tpd52l2a (Tpd52 like 2a isoform 1), Danio rerio

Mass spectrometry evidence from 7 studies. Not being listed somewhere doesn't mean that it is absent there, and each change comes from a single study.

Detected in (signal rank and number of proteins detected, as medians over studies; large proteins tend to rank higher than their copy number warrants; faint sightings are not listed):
- endothelial cells | rank 240 of 2000 (1 study)
- larval trunk | rank 1900 of 5700 (1 study)
- ventricle | rank 1900 of 5000 (1 study)
- PAC2 cells | rank 2200 of 6400 (1 study)
- sperm | rank 2400 of 4700 (1 study)
- atrium | rank 2600 of 5300 (1 study)
- embryo | rank 3500 of 5700 (2 studies, 2600 to 4300)